**Arabidopsis thaliana At5g03900 – Uncharacterized protein At5g03900, chloroplastic [Q8GW20]**

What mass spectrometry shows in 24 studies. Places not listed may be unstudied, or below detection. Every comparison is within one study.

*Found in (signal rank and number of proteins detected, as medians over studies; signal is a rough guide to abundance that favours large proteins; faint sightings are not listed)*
rosette | #1700 of 4600 (2 studies, 1300 to 2100)
leaf | #1500 of 3200 (3 studies, 1400 to 2200)
seedling | #2100 of 4900 (7 studies, 1500 to 4500)
shoot | #2100 of 4400 (5 studies, 1300 to 3000)
whole plant | #2400 of 4600 (3 studies, 1600 to 4000)
seed | #5000 of 7800 (1 study)

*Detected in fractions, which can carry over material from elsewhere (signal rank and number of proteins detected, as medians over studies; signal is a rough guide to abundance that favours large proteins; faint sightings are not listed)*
leaf, thylakoid BN-PAGE band 1 | #120 of 460 (1 study)
shoot, thylakoids | #470 of 2600 (1 study)
leaf, thylakoid membranes | #600 of 2000 (1 study)

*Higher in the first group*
whole seedlings of Arabidopsis thaliana Col-0 grown 3 days in the dark | 24 h white light vs 0 h (etiolated) | 3× (n=3)
whole seedlings of Arabidopsis thaliana Col-0 grown 3 days in the dark | 48 h white light vs 0 h (etiolated) | 3× (n=3)
whole seedlings of Arabidopsis thaliana Col-0 grown 3 days in the dark | 72 h white light vs 0 h (etiolated) | 4.2× (n=3)
whole seedlings of Arabidopsis thaliana Col-0 grown 3 days in the dark | 96 h white light vs 0 h (etiolated) | 3.9× (n=3)
3-day-old Arabidopsis thaliana seedlings | heterozygous uS10c deletion vs wild type | 2.7× (n=3)

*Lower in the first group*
seedlings of Arabidopsis thaliana Col-0 | 150 mM NaCl for 2 days vs untreated, in Col-0 | 3.7× (n=3)